## Sus scrofa Acyl-CoA thioesterase 11 (ACOT11)

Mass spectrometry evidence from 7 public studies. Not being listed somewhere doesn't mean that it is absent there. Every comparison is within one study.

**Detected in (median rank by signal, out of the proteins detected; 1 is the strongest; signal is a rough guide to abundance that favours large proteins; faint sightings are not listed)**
  artery — rank 320 of 2100 (1 study)
  kidney — rank 1300 of 3300 (1 study)
  heart — rank 1600 of 2400 (1 study)
  duodenum — rank 2200 of 3500 (1 study)
  pancreas — rank 3400 of 6900 (1 study)
  pancreatic ductal organoids — rank 5200 of 8300 (1 study)

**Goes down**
  PEDV infection vs uninfected control [jejunum of 7-day-old piglets]: 2.6x (n=7)

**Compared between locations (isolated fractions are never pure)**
  jejunum vs proximal colon [gastrointestinal mucus of adult pig]: 1.5x higher (n=3)